Chlamydomonas reinhardtii CHLRE_09g411100v5, Plectin/eS10 N-terminal domain-containing protein

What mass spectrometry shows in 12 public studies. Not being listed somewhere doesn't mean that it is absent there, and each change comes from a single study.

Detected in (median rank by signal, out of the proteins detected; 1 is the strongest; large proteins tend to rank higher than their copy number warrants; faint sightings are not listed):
• cultured cells [no. 230 of 2600 (11 studies, middle half 160 to 370)]

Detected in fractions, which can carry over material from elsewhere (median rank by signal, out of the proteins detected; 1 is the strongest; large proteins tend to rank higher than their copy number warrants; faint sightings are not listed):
• cultured cells, thylakoids [no. 270 of 2200 (1 study)]

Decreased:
• Chlamydomonas reinhardtii CC-4349 cells grown photoautotrophically | very low CO2 (24 h) vs high CO2, in wild type | 1.8× (n=6)